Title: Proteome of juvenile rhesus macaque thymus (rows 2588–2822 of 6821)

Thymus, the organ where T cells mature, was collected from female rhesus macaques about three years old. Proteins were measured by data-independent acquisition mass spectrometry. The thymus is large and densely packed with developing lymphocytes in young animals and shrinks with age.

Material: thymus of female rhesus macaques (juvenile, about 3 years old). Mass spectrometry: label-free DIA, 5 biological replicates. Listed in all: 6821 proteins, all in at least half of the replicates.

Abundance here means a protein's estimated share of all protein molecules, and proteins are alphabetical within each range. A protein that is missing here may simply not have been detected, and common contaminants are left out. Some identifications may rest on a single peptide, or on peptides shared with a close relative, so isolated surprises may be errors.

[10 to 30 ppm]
gene_or_accession	accession	protein_name
A0A0H4LFI5	A0A0H4LFI5	Immunglobulin light chain variable region
A0A0H4LJP2	A0A0H4LJP2	Immunglobulin light chain variable region
A0A0H4LVF2	A0A0H4LVF2	Immunglobulin light chain variable region
A0A1D5Q0E8	A0A1D5Q0E8	
A0A1D5Q0S1	A0A1D5Q0S1	
A0A1D5Q3F5	A0A1D5Q3F5	
A0A1D5Q4H9	A0A1D5Q4H9	
A0A1D5Q539	A0A1D5Q539	
A0A1D5Q656	A0A1D5Q656	
A0A1D5QAG2	A0A1D5QAG2	
A0A1D5QBC4	A0A1D5QBC4	RNA-binding protein 3
A0A1D5QBR3	A0A1D5QBR3	
A0A1D5QC18	A0A1D5QC18	
A0A1D5QGZ9	A0A1D5QGZ9	
A0A1D5QIS2	A0A1D5QIS2	
A0A1D5QJJ6	A0A1D5QJJ6	
A0A1D5QJW4	A0A1D5QJW4	
A0A1D5QJX6	A0A1D5QJX6	
A0A1D5QKE3	A0A1D5QKE3	
A0A1D5QN10	A0A1D5QN10	
A0A1D5QUI3	A0A1D5QUI3	
A0A1D5QVT3	A0A1D5QVT3	
A0A1D5QWC7	A0A1D5QWC7	
A0A1D5R190	A0A1D5R190	
A0A1D5R2C0	A0A1D5R2C0	
A0A1D5R3L5	A0A1D5R3L5	
A0A1D5R698	A0A1D5R698	
A0A1D5R789	A0A1D5R789	
A0A1D5R7Q3	A0A1D5R7Q3	
A0A1D5R939	A0A1D5R939	
A0A1D5R940	A0A1D5R940	Ig-like domain-containing protein
A0A1D5RCT4	A0A1D5RCT4	
A0A1D5RFU5	A0A1D5RFU5	
A0A1D5RGN6	A0A1D5RGN6	
A0A1D5RJM9	A0A1D5RJM9	
AASDHPPT	F7GS66	L-aminoadipate-semialdehyde dehydrogenase-phosphopantetheinyl transferase
ABHD16A	F6QWX1	Phosphatidylserine lipase ABHD16A
ABRAXAS2	F7EH83	Abraxas 2, BRISC complex subunit
ACAD11	F7DF58	Acyl-CoA dehydrogenase family member 11
ACP2	F6TCU1	Lysosomal acid phosphatase
ACSF3	A0A1D5R2V4	Malonate--CoA ligase ACSF3, mitochondrial
ADPGK	H9FCA4	ADP-dependent glucokinase
ALCAM	A0A1D5R7P2	CD166 antigen
ANK2	F7H4E5	Ankyrin 2
AP1S2	A0A1D5Q914	AP complex subunit sigma
AP4B1	F7H7N3	AP complex subunit beta
APPL1	A0A1D5QC91	DCC-interacting protein 13-alpha
AQR	A0A1D5QMN2	RNA helicase aquarius
ARID1A	F7DX53	AT-rich interaction domain 1A
ARL6IP1	A0A1D5R3S8	ARL6 interacting reticulophagy regulator 1
ARMC8	A0A1D5Q324	Armadillo repeat-containing protein 8
AS3MT	A0A1D5R6R2	Arsenite methyltransferase
ASF1A	F6WJH0	Anti-silencing function 1A histone chaperone
ATG3	F7D7B0	Ubiquitin-like-conjugating enzyme ATG3
ATL1	F6X4P5	Atlastin-1
ATM	F6XCB4	Serine-protein kinase ATM
ATXN10	F7EVE9	Ataxin-10
BCL2L1	F6UKR4	Bcl-2-like protein 1
BPGM	H9ER39	Phosphoglycerate mutase
BTF3	I0FHT3	Transcription factor BTF3
BUD31	I2CY21	Protein BUD31 homolog
BYSL	F7GU46	Bystin like
C1QC	F7HEL0	Complement C1q C chain
C2	F6YJW2	Complement C2
CAMK2D	F6UGY3	calcium/calmodulin-dependent protein kinase
CAMK2G	F7FD81	calcium/calmodulin-dependent protein kinase
CASC4	H9FPH5	Protein GOLM2
CASP2	G7MN58	Caspase-2
CHMP5	F6TSB3	Charged multivesicular body protein 5
CHP1	A0A1D5R6I4	Calcineurin like EF-hand protein 1
CHRAC1	A0A1D5Q7I5	Chromatin accessibility complex protein 1
CLIC4	F6PP70	Chloride intracellular channel protein
CLPB	F7A045	Mitochondrial disaggregase
CNOT1	F7GNE7	CCR4-NOT transcription complex subunit 1
CNOT3	F6Y3K8	CCR4-NOT transcription complex subunit 3
COL15A1	A0A1D5QEI9	Collagen alpha-1(XV) chain
COQ5	G7N5Z1	2-methoxy-6-polyprenyl-1,4-benzoquinol methylase, mitochondrial
CPT1B	A0A1D5Q7X3	Carnitine O-palmitoyltransferase 1, muscle isoform
CPT2	F6SJN6	Carnitine O-palmitoyltransferase 2, mitochondrial
DARS2	F6UXG7	Aspartate--tRNA ligase, mitochondrial
DCAF7	G7NJ76	DDB1- and CUL4-associated factor 7
DDX50	A0A1D5QBU0	ATP-dependent RNA helicase DDX50
DFFB	A0A1D5Q8K8	DNA fragmentation factor subunit beta
DHRS7	F7GX15	Dehydrogenase/reductase 7
DOCK11	F7D203	Dedicator of cytokinesis 11
DYNC1LI2	A0A1D5RCQ6	Dynein light intermediate chain
ECPAS	F7HE01	Proteasome adapter and scaffold protein ECM29
EEF1E1	A0A1D5RAH4	Eukaryotic translation elongation factor 1 epsilon-1
EGK_00765	G7MH04	Coiled-coil and C2 domain-containing protein 1B
EGK_01855	G7MF28	Niban 1/2/3 domain-containing protein
EGK_04781	G7N8W0	Tensin-1
EGK_05234	G7N9V0	Cytochrome P450 family 1 subfamily B member 1
EGK_06115	G7NCU2	Neuroblast differentiation-associated protein AHNAK
EGK_06231	G7NDB3	182 kDa tankyrase-1-binding protein
EGK_09126	G7NHH7	T-cell antigen CD7
EGK_10019	G7NN84	Fibrillin-3
EGK_14008	G7MM21	Mitochondrial-processing peptidase subunit beta
EGK_16371	F6T3W0	OTU deubiquitinase with linear linkage specificity
EGK_16822	G7MTX7	HIT domain-containing protein
EGK_17531	G7MXJ7	Disintegrin and metalloproteinase domain-containing protein 10
EGK_20188	G7N1F0	Dihydropyrimidinase-related protein 4
EIF2B3	F7GGU0	Translation initiation factor eIF2B subunit gamma
ENPEP	F7GTW9	Aminopeptidase
EPB41L3	G7NKD7	Band 4.1-like protein 3
ERBIN	F7CEY3	Erbin
EXOSC7	F6T0A2	Exosome component 7
F6RJP2	F6RJP2	
F6TVW3	F6TVW3	
F6W271	F6W271	
F6W6B2	F6W6B2	Ig-like domain-containing protein
F6XVG6	F6XVG6	
F6YF04	F6YF04	
F7C0H2	F7C0H2	
F7CDY6	F7CDY6	
F7CHH4	F7CHH4	
F7D7T3	F7D7T3	
F7EVM9	F7EVM9	
F7F069	F7F069	
F7GWU2	F7GWU2	
F7GX71	F7GX71	
F7H3X5	F7H3X5	
F7HJF7	F7HJF7	
FBLN1	F6PLV7	Fibulin-1
FLNC	A0A1D5QPK8	Filamin C
G7MJ16	G7MJ16	
GIMAP7	F6UIN0	GTPase, IMAP family member 7
GLB1	A0A1D5QY12	Beta-galactosidase
GLG1	A0A1D5Q1M7	Golgi apparatus protein 1
GNG5	F6XHP0	Guanine nucleotide-binding protein subunit gamma
GRHPR	H9G201	Glyoxylate reductase/hydroxypyruvate reductase
GRK3	H9FQI6	G protein-coupled receptor kinase
GSTZ1	A0A1D5QIL3	maleylacetoacetate isomerase
GZMK	F6TIY3	Granzyme K
HBS1L	H9EV10	HBS1-like protein
HRAS	F7F5K9	small monomeric GTPase
HSPA12A	H9F9P1	Heat shock 70 kDa protein 12A
HVCN1	A0A1D5RHL6	Voltage-gated hydrogen channel 1
IKZF3	F7HBL6	Zinc finger protein Aiolos
IL18	H9EZV8	Interleukin-18
ISOC1	H9ESJ6	Isochorismatase domain-containing protein 1
ITIH2	F7A9T8	Inter-alpha-trypsin inhibitor heavy chain 2
LEMD2	F7E2J4	LEM domain-containing protein 2
LIMS1	F7GXN4	LIM and senescent cell antigen-like-containing domain protein
LIN7C	F7DL15	Protein lin-7 homolog
LOC714226	A0A1D5QBZ2	Uncharacterized protein
LOC716034	F7EDE4	Signal regulatory protein gamma
LOC717595	F6WSI0	Metaxin-1
LRRFIP1	H9ZFA9	Leucine-rich repeat flightless-interacting protein 1 isoform 5
LYST	F7ETS3	Lysosomal-trafficking regulator
MAP3K3	A0A1D5QJ66	mitogen-activated protein kinase kinase kinase
MBD3	I2CUX7	Methyl-CpG-binding domain protein 3
MBL1	F7H263	Mannose-binding protein C
MOB3A	G7NL64	MOB kinase activator 3A
MOCS2	F7HSD9	Molybdopterin synthase sulfur carrier subunit
MRC1	F6PK24	Macrophage mannose receptor 1
MRPL19	G7NAG1	Large ribosomal subunit protein bL19m
MRPL50	F7HT84	Large ribosomal subunit protein mL50
MRPS28	F6Z4T0	Mitochondrial ribosomal protein S28
NAPG	H9G1B2	Gamma-soluble NSF attachment protein
NCOA5	F7FXV9	Nuclear receptor coactivator 5
NDUFAF4	F6ZAR5	NADH dehydrogenase [ubiquinone] 1 alpha subcomplex assembly factor 4
NDUFB7	F7E420	NADH dehydrogenase [ubiquinone] 1 beta subcomplex subunit 7
NEK9	F6U7G5	Serine/threonine-protein kinase Nek9
NELFA	H9FZF2	Negative elongation factor A
NIF3L1	F7B590	NIF3-like protein 1
NOB1	F7H6Z1	RNA-binding protein NOB1
NUP62	F6ZN69	Nuclear pore glycoprotein p62
OAS1	A0A0K0N465	2'-5' oligoadenylate synthase
OAT	F7BGE6	Ornithine aminotransferase
OGA	A0A1D5Q244	Protein O-GlcNAcase
OPA1	A0A1D5QJA5	Dynamin-like GTPase OPA1, mitochondrial
PARVG	F6Y644	Parvin gamma
PBLD	A0A1D5R8Z0	Phenazine biosynthesis-like domain-containing protein
PDE12	F6ZR60	2',5'-phosphodiesterase 12
PDXDC1	A0A1D5Q336	Pyridoxal-dependent decarboxylase domain-containing protein 1
PDXK	H9EWM2	Pyridoxal kinase
PLCH1	F7H663	Phosphoinositide phospholipase C
PLPP3	F6WFB2	Phospholipid phosphatase 3
PNPLA6	A0A1D5Q354	lysophospholipase
POLD3	F7BL41	DNA polymerase delta subunit 3
POLR1A	F7AG21	DNA-directed RNA polymerase subunit
POLR2G	A0A1D5R0T0	DNA-directed RNA polymerase subunit
POSTN	F6ZVK0	Periostin
PPIL4	A0A1D5Q9L9	Peptidyl-prolyl cis-trans isomerase
PPT1	A0A1D5QL55	Palmitoyl-protein thioesterase 1
PRPF4	F6TT47	U4/U6 small nuclear ribonucleoprotein Prp4
PTGES3L	F6PQH0	Alanyl-tRNA editing protein Aarsd1
RAB1A	F7E770	RAB1A, member RAS onco family
RAB27A	F6PJI4	small monomeric GTPase
RAG2	F7HMD5	V(D)J recombination-activating protein 2
RALBP1	H9F9I6	RalA-binding protein 1
RAP1GDS1	I0FHU6	Rap1 GTPase-GDP dissociation stimulator 1
RBBP5	A0A1D5QC74	Retinoblastoma-binding protein 5
RNF126	A0A1D5RL18	E3 ubiquitin-protein ligase RNF126
RPTOR	H9EN45	Regulatory-associated protein of mTOR
RTF1	F6SCU9	RNA polymerase-associated protein RTF1 homolog
RTL10	G7N393	G protein subunit beta 1 like
S100P	F6PWQ7	S100 calcium binding protein P
SARS2	H9EXI9	Serine--tRNA ligase, mitochondrial
SDF2L1	B9VV08	SDF2L1
SEC62	F6TBV4	Translocation protein SEC62
SEMA4D	F7FCM4	Semaphorin-4D
SERPINF2	F7BTD3	Serpin family F member 2
SH3GLB1	A0A1D5Q796	Endophilin-B1
SNX9	A0A1D5QX94	Sorting nexin
SORBS1	H9FNT7	Sorbin and SH3 domain-containing protein 1 isoform 5
SPC24	F6QF70	Kinetochore protein Spc24
SRPRB	F7DHR2	Signal recognition particle receptor subunit beta
STAR	G7MZ45	U6 snRNA-associated Sm-like protein LSm1
STK38	F7D1P8	non-specific serine/threonine protein kinase
SUGP2	F6ZC61	SURP and G-patch domain containing 2
TAP2	F6UWB4	Antigen peptide transporter 2
TBC1D8B	F7EJ20	TBC1 domain family member 8B
TBC1D9B	F6VDB3	TBC1 domain family member 9B
THOC3	F6Y3W7	THO complex subunit 3
THOC6	F6RR22	THO complex subunit 6
THUMPD1	F6Z305	THUMP domain-containing protein 1
TIMM10	F7BG44	Mitochondrial import inner membrane translocase subunit
TM9SF2	G7NJJ2	Transmembrane 9 superfamily member
TMED4	F7H512	Transmembrane emp24 domain-containing protein 4
TMEM11	F6UDS1	Transmembrane protein 11
TPD52	F6PYD6	Tumor protein D52
TRAPPC1	F6Z280	Potassium voltage-gated channel subfamily A regulatory beta subunit 3
TRIM25	F6VU89	E3 ubiquitin/ISG15 ligase TRIM25
TTC1	F7AF32	Tetratricopeptide repeat protein 1
UBE3A	A0A1D5QFU7	Ubiquitin-protein ligase E3A
UNC119B	I0FGY1	Protein unc-119 homolog B
USP15	F6QY64	Ubiquitin carboxyl-terminal hydrolase
VPS11	A0A1D5QXQ3	Vacuolar protein sorting-associated protein 11 homolog
VPS25	F6UGE3	Vacuolar protein-sorting-associated protein 25
VPS28	F7BEJ5	Vacuolar protein sorting-associated protein 28 homolog
VPS37B	A0A1D5QWC6	VPS37B subunit of ESCRT-I
WNK1	A0A1D5Q508	non-specific serine/threonine protein kinase
ZC3H11A	F7D104	Zinc finger CCCH domain-containing protein 11A
ZC3H14	F6Q8X3	Zinc finger CCCH domain-containing protein 14